# Dmel\CG7523 (Transmembrane protein 192), Drosophila melanogaster

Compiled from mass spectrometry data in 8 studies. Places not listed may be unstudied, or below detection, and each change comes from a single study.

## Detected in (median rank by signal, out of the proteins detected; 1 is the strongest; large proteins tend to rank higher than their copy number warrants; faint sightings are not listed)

  prepupa: #2100 of 6900 (1 study)
  midgut: #1700 of 2400 (1 study)
  head: #2500 of 5100 (2 studies, 2400 to 2500)
  testis: #3000 of 5700 (1 study)

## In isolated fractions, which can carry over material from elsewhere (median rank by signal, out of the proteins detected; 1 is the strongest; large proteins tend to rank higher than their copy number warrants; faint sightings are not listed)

  L2-4 cells, membranes: #490 of 3900 (1 study)
  L2-4 cells, final pellet: #840 of 3300 (1 study)
  L2-4 cells, soluble nuclear extract: #970 of 3800 (1 study)

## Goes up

  POLγ exonuclease-deficient mtDNA mutator vs tamas wild-type control — fat body of third instar Drosophila melanogaster larvae — 2.2x (n=4)
  POLγ exonuclease-deficient mtDNA mutator vs tamas wild-type control — whole third instar Drosophila melanogaster larvae — 1.5x (n=4)
  0 h RPF vs -4 h RPF — midguts of w1118 Drosophila melanogaster animals — 1.6x (n=4)
  Virilizer knockdown vs lacZ control knockdown — Drosophila S2R+ cells — quantified only in Vir knockdown (n=4)

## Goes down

  heterozygous dilp1 mutation vs mtDNA mutator alone — whole third instar Drosophila melanogaster larvae — 1.7x (n=4)